# A0A3B6NXQ9 NADP-dependent oxidoreductase domain-containing protein in Triticum aestivum

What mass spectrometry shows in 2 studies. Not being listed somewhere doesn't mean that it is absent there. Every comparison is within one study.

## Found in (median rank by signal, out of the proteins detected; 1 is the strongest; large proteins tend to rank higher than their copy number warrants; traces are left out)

  wheat flour [no. 560 of 1900 (1 study)]
  sourdough bread (microbial community with Triticum aestivum) [no. 970 of 1800 (1 study)]
  root [no. 2600 of 6100 (1 study)]